== Rattus norvegicus Ikzf4, IKAROS family zinc finger 4 [A0A8I6AS15] ==

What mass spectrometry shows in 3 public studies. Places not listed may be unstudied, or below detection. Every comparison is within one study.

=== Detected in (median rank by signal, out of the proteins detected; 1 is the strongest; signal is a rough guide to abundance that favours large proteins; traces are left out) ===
* neurointermediate lobe of pituitary — #3300 of 6800 (1 study)
* bone marrow mesenchymal stromal cells — #4300 of 7300 (1 study)
* INS-1E cells — #6100 of 10000 (1 study)

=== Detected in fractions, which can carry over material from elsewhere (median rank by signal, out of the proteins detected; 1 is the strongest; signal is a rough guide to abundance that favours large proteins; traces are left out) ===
* INS-1E cells, nucleus — #2100 of 9300 (1 study)

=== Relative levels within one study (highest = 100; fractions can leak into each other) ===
* fractions of INS-1E cells: nucleus 100, membranes 13, whole 13

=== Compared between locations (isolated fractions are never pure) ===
* nucleus vs total lysate — Rattus norvegicus INS-1E cells — 7.5× higher (n=3)